# Hordeum vulgare Uncharacterized protein (A0A287F0N1)

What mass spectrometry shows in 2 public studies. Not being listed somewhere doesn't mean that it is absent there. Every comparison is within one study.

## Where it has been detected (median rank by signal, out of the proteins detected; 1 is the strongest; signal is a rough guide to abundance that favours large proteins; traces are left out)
• root: rank 240 of 1900 (1 study)
• shoot: rank 310 of 1800 (1 study)
• root tip: rank 1700 of 3900 (1 study)

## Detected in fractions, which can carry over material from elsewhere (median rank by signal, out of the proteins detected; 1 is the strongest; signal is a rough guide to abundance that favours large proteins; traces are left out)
• root tip, chromosome-depleted fraction: rank 940 of 4200 (1 study)